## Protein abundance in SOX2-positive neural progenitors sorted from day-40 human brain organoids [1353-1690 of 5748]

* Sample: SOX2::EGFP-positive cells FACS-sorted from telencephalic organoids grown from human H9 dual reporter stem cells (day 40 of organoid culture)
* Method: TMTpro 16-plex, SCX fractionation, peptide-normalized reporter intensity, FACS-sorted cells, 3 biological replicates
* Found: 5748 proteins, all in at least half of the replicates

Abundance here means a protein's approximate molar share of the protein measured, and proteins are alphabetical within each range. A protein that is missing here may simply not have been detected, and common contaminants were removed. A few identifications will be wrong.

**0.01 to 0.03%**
gene,protein
0000001,dTomato
ACBD3,Golgi resident protein GCP60
ACP2,Lysosomal acid phosphatase
ACSL3,Fatty acid CoA ligase Acsl3
ADNP,Activity-dependent neuroprotector homeobox protein
ADPRS,ADP-ribosylhydrolase ARH3
AGPAT4,1-acyl-sn-glycerol-3-phosphate acyltransferase delta
AIFM1,"Apoptosis-inducing factor 1, mitochondrial"
AIP,AH receptor-interacting protein
AKAP8L,A-kinase anchor protein 8-like
ALDH1B1,"Aldehyde dehydrogenase X, mitochondrial"
ANXA2,Annexin A2
ANXA7,Annexin A7
AP1G1,AP-1 complex subunit gamma-1
AP1M1,AP-1 complex subunit mu-1
ARID1A,AT-rich interactive domain-containing protein 1A
ATP1A1,Sodium/potassium-transporting ATPase subunit alpha-1
ATP6V1B2,"V-type proton ATPase subunit B, brain isoform"
ATP6V1C1,V-type proton ATPase subunit C 1
BPHL,Serine hydrolase BPHL
BZW2,eIF5-mimic protein 1
C11orf54,Ester hydrolase C11orf54
C1QBP,"Complement component 1 Q subcomponent-binding protein, mitochondrial"
CARS1,"Cysteine--tRNA ligase, cytoplasmic"
CBX2,Chromobox protein homolog 2
CBX8,Chromobox protein homolog 8
CCDC134,Coiled-coil domain-containing protein 134
CD2BP2,CD2 antigen cytoplasmic tail-binding protein 2
CD63,CD63 antigen
CDC34,Ubiquitin-conjugating enzyme E2 R1
CDK2,Cyclin-dependent kinase 2
CDK5,Cyclin-dependent kinase 5
CDKN1B,Cyclin-dependent kinase inhibitor 1B
CDKN2AIP,CDKN2A-interacting protein
CDS2,Phosphatidate cytidylyltransferase 2
CFAP20,Cilia- and flagella-associated protein 20
CHERP,Calcium homeostasis endoplasmic reticulum protein
CHMP2A,Charged multivesicular body protein 2a
CHMP6,Charged multivesicular body protein 6
CHP1,Calcineurin B homologous protein 1
CKAP5,Cytoskeleton-associated protein 5
CLINT1,Clathrin interactor 1
CNP,"2',3'-cyclic-nucleotide 3'-phosphodiesterase"
CNPY4,Protein canopy homolog 4
COA5,Cytochrome c oxidase assembly factor 5
COPB1,Coatomer subunit beta
COPG2,Coatomer subunit gamma-2
COPS6,COP9 signalosome complex subunit 6
CORO1A,Coronin-1A
CPLX2,Complexin-2
CRK,Adapter molecule crk
CRYZL1,Quinone oxidoreductase-like protein 1
CSDE1,Cold shock domain-containing protein E1
CSTF3,Cleavage stimulation factor subunit 3
CUL1,Cullin-1
CUL2,Cullin-2
CWC27,Spliceosome-associated protein CWC27 homolog
DCLK1,Serine/threonine-protein kinase DCLK1
DCTN4,Dynactin subunit 4
DCTN5,Dynactin subunit 5
DCXR,L-xylulose reductase
DDA1,DET1- and DDB1-associated protein 1
DHRS7,Dehydrogenase/reductase SDR family member 7
DNAJB11,DnaJ homolog subfamily B member 11
DNMT1,DNA (cytosine-5)-methyltransferase 1
DPF2,Zinc finger protein ubi-d4
DPM1,Dolichol-phosphate mannosyltransferase subunit 1
DRAP1,Dr1-associated corepressor
EEF1A2,Elongation factor 1-alpha 2
EIF2AK2,"Interferon-induced, double-stranded RNA-activated protein kinase"
EIF3M,Eukaryotic translation initiation factor 3 subunit M
ELAVL3,ELAV-like protein 3
EMC8,ER membrane protein complex subunit 8
EPM2AIP1,EPM2A-interacting protein 1
ERLIN1,Erlin-1
EXOSC5,Exosome complex component RRP46
EXOSC7,Exosome complex component RRP42
FAM168A,Protein FAM168A
FARSA,Phenylalanine--tRNA ligase alpha subunit
FIP1L1,Pre-mRNA 3'-end-processing factor FIP1
FKBP8,Peptidyl-prolyl cis-trans isomerase FKBP8
FLOT1,Flotillin-1
FXN,"Frataxin, mitochondrial"
FYTTD1,UAP56-interacting factor
GABARAPL2,Gamma-aminobutyric acid receptor-associated protein-like 2
GATAD2B,Transcriptional repressor p66-beta
GFPT1,Glutamine--fructose-6-phosphate aminotransferase [isomerizing] 1
GINS3,DNA replication complex GINS protein PSF3
GLDC,"Glycine dehydrogenase (decarboxylating), mitochondrial"
GLG1,Golgi apparatus protein 1
GLRX,Glutaredoxin-1
GLRX3,Glutaredoxin-3
GM2A,Ganglioside GM2 activator
GNG4,Guanine nucleotide-binding protein G(I)/G(S)/G(O) subunit gamma-4
GOT1,"Aspartate aminotransferase, cytoplasmic"
GPC4,Glypican-4
GSR,"Glutathione reductase, mitochondrial"
GSS,Glutathione synthetase
GSTA4,Glutathione S-transferase A4
GTF2A2,Transcription initiation factor IIA subunit 2
GTPBP1,GTP-binding protein 1
HAGH,"Hydroxyacylglutathione hydrolase, mitochondrial"
HDDC2,5'-deoxynucleotidase HDDC2
HDLBP,Vigilin
HINT3,Adenosine 5'-monophosphoramidase HINT3
HMBS,Porphobilinogen deaminase
HSD17B12,Very-long-chain 3-oxoacyl-CoA reductase
HSDL1,Inactive hydroxysteroid dehydrogenase-like protein 1
IDH3A,"Isocitrate dehydrogenase [NAD] subunit alpha, mitochondrial"
IGFBP2,Insulin-like growth factor-binding protein 2
ISOC1,Isochorismatase domain-containing protein 1
IVD,"Isovaleryl-CoA dehydrogenase, mitochondrial"
KIAA1143,Uncharacterized protein KIAA1143
KIF5C,Kinesin heavy chain isoform 5C
KPNA2,Importin subunit alpha-1
KPNA4,Importin subunit alpha-3
LAMTOR5,Ragulator complex protein LAMTOR5
LANCL2,LanC-like protein 2
LAP3,Cytosol aminopeptidase
LCMT1,Leucine carboxyl methyltransferase 1
LHPP,Phospholysine phosphohistidine inorganic pyrophosphate phosphatase
LIG1,DNA ligase 1
LIMD2,LIM domain-containing protein 2
LLGL1,Lethal(2) giant larvae protein homolog 1
LMAN1,Protein ERGIC-53
LONP1,"Lon protease homolog, mitochondrial"
LPCAT1,Lysophosphatidylcholine acyltransferase 1
LRRC40,Leucine-rich repeat-containing protein 40
LSM14B,Protein LSM14 homolog B
LSM7,U6 snRNA-associated Sm-like protein LSm7
LYRM2,LYR motif-containing protein 2
MAD2L1,Mitotic spindle assembly checkpoint protein MAD2A
MAP2K1,Dual specificity mitogen-activated protein kinase kinase 1
MAP7D1,MAP7 domain-containing protein 1
MCFD2,Multiple coagulation factor deficiency protein 2
MCU,"Calcium uniporter protein, mitochondrial"
MFAP1,Microfibrillar-associated protein 1
MID1,E3 ubiquitin-protein ligase Midline-1
MIEN1,Migration and invasion enhancer 1
MIX23,Protein MIX23
MPC2,Mitochondrial pyruvate carrier 2
MPI,Mannose-6-phosphate isomerase
MRPL1,Large ribosomal subunit protein uL1m
MRPL11,Large ribosomal subunit protein uL11m
MRPL22,Large ribosomal subunit protein uL22m
MRPS27,Small ribosomal subunit protein mS27
MRPS30,Large ribosomal subunit protein mL65
MRPS34,Small ribosomal subunit protein mS34
MRPS6,Small ribosomal subunit protein bS6m
MSI2,RNA-binding protein Musashi homolog 2
MTREX,Exosome RNA helicase MTR4
MXRA7,Matrix-remodeling-associated protein 7
MYG1,MYG1 exonuclease
MYL6B,Myosin light chain 6B
MYO6,Unconventional myosin-VI
NAA15,"N-alpha-acetyltransferase 15, NatA auxiliary subunit"
NAGK,N-acetyl-D-glucosamine kinase
NAMPT,Nicotinamide phosphoribosyltransferase
NAPG,Gamma-soluble NSF attachment protein
NCAPH,Condensin complex subunit 2
NDRG2,Protein NDRG2
NDUFA11,NADH dehydrogenase [ubiquinone] 1 alpha subcomplex subunit 11
NDUFAF2,NADH dehydrogenase [ubiquinone] 1 alpha subcomplex assembly factor 2
NDUFB3,NADH dehydrogenase [ubiquinone] 1 beta subcomplex subunit 3
NDUFB6,NADH dehydrogenase [ubiquinone] 1 beta subcomplex subunit 6
NDUFB9,NADH dehydrogenase [ubiquinone] 1 beta subcomplex subunit 9
NDUFS2,"NADH dehydrogenase [ubiquinone] iron-sulfur protein 2, mitochondrial"
NDUFV1,"NADH dehydrogenase [ubiquinone] flavoprotein 1, mitochondrial"
NDUFV2,"NADH dehydrogenase [ubiquinone] flavoprotein 2, mitochondrial"
NFYC,Nuclear transcription factor Y subunit gamma
NHLRC2,NHL repeat-containing protein 2
NIFK,MKI67 FHA domain-interacting nucleolar phosphoprotein
NIPSNAP2,Protein NipSnap homolog 2
NOC2L,Nucleolar complex protein 2 homolog
NOL7,U3 small nucleolar RNA-associated protein NOL7
NOLC1,Nucleolar and coiled-body phosphoprotein 1
NOVA1,RNA-binding protein Nova-1
NRBP1,Nuclear receptor-binding protein
NRM,Nurim
NSUN2,RNA cytosine C(5)-methyltransferase NSUN2
NUDT16L1,Tudor-interacting repair regulator protein
NUP214,Nuclear pore complex protein Nup214
NUP88,Nuclear pore complex protein Nup88
NXF1,Nuclear RNA export factor 1
NXN,Nucleoredoxin
OGA,Protein O-GlcNAcase
OGT,UDP-N-acetylglucosamine--peptide N-acetylglucosaminyltransferase 110 kDa subunit
OPA1,"Dynamin-like GTPase OPA1, mitochondrial"
OSBP,Oxysterol-binding protein 1
OXCT1,"Succinyl-CoA:3-ketoacid coenzyme A transferase 1, mitochondrial"
OXSR1,Serine/threonine-protein kinase OSR1
PABPC4,Polyadenylate-binding protein 4
PAF1,RNA polymerase II-associated factor 1 homolog
PAIP1,Polyadenylate-binding protein-interacting protein 1
PAK1,Serine/threonine-protein kinase PAK 1
PAM16,Mitochondrial import inner membrane translocase subunit TIM16
PARVA,Alpha-parvin
PAX6,Paired box protein Pax-6
PAXX,Protein PAXX
PBRM1,Protein polybromo-1
PCLAF,PCNA-associated factor
PCYT2,Ethanolamine-phosphate cytidylyltransferase
PEPD,Xaa-Pro dipeptidase
PES1,Pescadillo homolog
PFAS,Phosphoribosylformylglycinamidine synthase
PFDN5,Prefoldin subunit 5
PGM2L1,"Glucose 1,6-bisphosphate synthase"
PGM3,Phosphoacetylglucosamine mutase
PHIP,PH-interacting protein
PLAA,Phospholipase A-2-activating protein
PLD3,5'-3' exonuclease PLD3
PLPBP,Pyridoxal phosphate homeostasis protein
POLD1,DNA polymerase delta catalytic subunit
POLR2A,DNA-directed RNA polymerase II subunit RPB1
POLR2C,DNA-directed RNA polymerase II subunit RPB3
POLR2H,"DNA-directed RNA polymerases I, II, and III subunit RPABC3"
PPA2,"Inorganic pyrophosphatase 2, mitochondrial"
PPAT,Amidophosphoribosyltransferase
PPCS,Phosphopantothenate--cysteine ligase
PPID,Peptidyl-prolyl cis-trans isomerase D
PPM1A,Protein phosphatase 1A
PPP2R5D,Serine/threonine-protein phosphatase 2A 56 kDa regulatory subunit delta isoform
PRCC,Proline-rich protein PRCC
PREP,Prolyl endopeptidase
PRKACA,cAMP-dependent protein kinase catalytic subunit alpha
PRKAR1A,cAMP-dependent protein kinase type I-alpha regulatory subunit
PRKAR2A,cAMP-dependent protein kinase type II-alpha regulatory subunit
PRKAR2B,cAMP-dependent protein kinase type II-beta regulatory subunit
PRPF38B,Pre-mRNA-splicing factor 38B
PSMD8,26S proteasome non-ATPase regulatory subunit 8
PSMG3,Proteasome assembly chaperone 3
PSPH,Phosphoserine phosphatase
PYCR1,"Pyrroline-5-carboxylate reductase 1, mitochondrial"
PYM1,Partner of Y14 and mago
QDPR,Dihydropteridine reductase
QPRT,Nicotinate-nucleotide pyrophosphorylase [carboxylating]
QRICH1,Transcriptional regulator QRICH1
RAB13,Ras-related protein Rab-13
RAB35,Ras-related protein Rab-35
RAB5A,Ras-related protein Rab-5A
RABAC1,Prenylated Rab acceptor protein 1
RABL3,Rab-like protein 3
RALYL,RNA-binding Raly-like protein
RBBP9,Serine hydrolase RBBP9
RBM28,RNA-binding protein 28
RBM34,RNA-binding protein 34
RBPJ,Recombining binding protein suppressor of hairless
RCOR2,REST corepressor 2
REEP5,Receptor expression-enhancing protein 5
RFC2,Replication factor C subunit 2
RFC3,Replication factor C subunit 3
RNF2,E3 ubiquitin-protein ligase RING2
RPE,Ribulose-phosphate 3-epimerase
RPL7L1,Ribosomal protein uL30-like
RRP1B,Ribosomal RNA processing protein 1 homolog B
RSF1,Remodeling and spacing factor 1
RSRC2,Arginine/serine-rich coiled-coil protein 2
SAFB2,Scaffold attachment factor B2
SAMM50,Sorting and assembly machinery component 50 homolog
SCAF4,SR-related and CTD-associated factor 4
SCFD1,Sec1 family domain-containing protein 1
SEC23A,Protein transport protein Sec23A
SEC24C,Protein transport protein Sec24C
SEC31A,Protein transport protein Sec31A
SH3GL1,Endophilin-A2
SH3GLB2,Endophilin-B2
SHTN1,Shootin-1
SIN3A,Paired amphipathic helix protein Sin3a
SLC25A22,Mitochondrial glutamate carrier 1
SLC25A24,Mitochondrial adenyl nucleotide antiporter SLC25A24
SMARCA4,SWI/SNF-related matrix-associated actin-dependent regulator of chromatin subfamily A member 4
SMC4,Structural maintenance of chromosomes protein 4
SMCHD1,Structural maintenance of chromosomes flexible hinge domain-containing protein 1
SNCA,Alpha-synuclein
SNCG,Gamma-synuclein
SNX5,Sorting nexin-5
SON,Protein SON
SORD,Sorbitol dehydrogenase
SPIN1,Spindlin-1
SRM,Spermidine synthase
SRP19,Signal recognition particle 19 kDa protein
SRRM2,Serine/arginine repetitive matrix protein 2
SSNA1,Microtubule nucleation factor SSNA1
SSR1,Translocon-associated protein subunit alpha
STEEP1,STING ER exit protein
STRBP,Spermatid perinuclear RNA-binding protein
STT3A,Dolichyl-diphosphooligosaccharide--protein glycosyltransferase subunit STT3A
STT3B,Dolichyl-diphosphooligosaccharide--protein glycosyltransferase subunit STT3B
STUB1,E3 ubiquitin-protein ligase CHIP
STXBP1,Syntaxin-binding protein 1
SUCLG2,"Succinate--CoA ligase [GDP-forming] subunit beta, mitochondrial"
SUPT5H,Transcription elongation factor SPT5
SUPT6H,Transcription elongation factor SPT6
TERF2,Telomeric repeat-binding factor 2
THOC1,THO complex subunit 1
THOC3,THO complex subunit 3
THOP1,Thimet oligopeptidase
THY1,Thy-1 membrane glycoprotein
TIMM10,Mitochondrial import inner membrane translocase subunit Tim10
TIMM44,Mitochondrial import inner membrane translocase subunit TIM44
TIMM8A,Mitochondrial import inner membrane translocase subunit Tim8 A
TIPRL,TIP41-like protein
TM9SF2,Transmembrane 9 superfamily member 2
TMOD3,Tropomodulin-3
TOMM20,Mitochondrial import receptor subunit TOM20 homolog
TOP2A,DNA topoisomerase 2-alpha
TOX4,TOX high mobility group box family member 4
TP53RK,EKC/KEOPS complex subunit TP53RK
TPPP3,Tubulin polymerization-promoting protein family member 3
TRMT10C,tRNA methyltransferase 10 homolog C
TSPO,Translocator protein
TST,Thiosulfate sulfurtransferase
TXNDC9,Thioredoxin domain-containing protein 9
UBA3,NEDD8-activating enzyme E1 catalytic subunit
UBA6,Ubiquitin-like modifier-activating enzyme 6
UBE2V1,Ubiquitin-conjugating enzyme E2 variant 1
UFD1,Ubiquitin recognition factor in ER-associated degradation protein 1
UFL1,E3 UFM1-protein ligase 1
UGGT1,UDP-glucose:glycoprotein glucosyltransferase 1
UGP2,UTP--glucose-1-phosphate uridylyltransferase
UMPS,Uridine 5'-monophosphate synthase
UNC119B,Protein unc-119 homolog B
UPF3B,Regulator of nonsense transcripts 3B
UQCRFS1,"Cytochrome b-c1 complex subunit Rieske, mitochondrial"
USO1,General vesicular transport factor p115
VARS1,Valine--tRNA ligase
VCL,Vinculin
VKORC1,Vitamin K epoxide reductase complex subunit 1
VPS26B,Vacuolar protein sorting-associated protein 26B
WDR77,Methylosome protein WDR77
XPO7,Exportin-7
YKT6,Synaptobrevin homolog YKT6
YY1,Transcriptional repressor protein YY1
ZC3H11A,Zinc finger CCCH domain-containing protein 11A
ZC3H15,Zinc finger CCCH domain-containing protein 15
ZNF326,DBIRD complex subunit ZNF326
ZNF346,Zinc finger protein 346
ZYX,Zyxin